## Zymomonas mobilis lpd (Dihydrolipoyl dehydrogenase)

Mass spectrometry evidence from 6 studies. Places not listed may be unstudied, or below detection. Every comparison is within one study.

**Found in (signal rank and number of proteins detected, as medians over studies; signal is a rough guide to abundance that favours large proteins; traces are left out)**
- cultured cells | #350 of 1500 (6 studies, 300 to 540)

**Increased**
- aerobic vs anaerobic growth, rich medium, stationary phase [Zymomonas mobilis ZM4 cells grown in rich medium with glucose]: 1.5× (n=3)

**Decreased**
- cellobiose-adapted growth vs glucose growth [extracellular fraction (culture supernatant) of Zymomonas mobilis ZM4 expressing Caulobacter crescentus glycosyl hydrolase GH3]: 2.1× (n=3)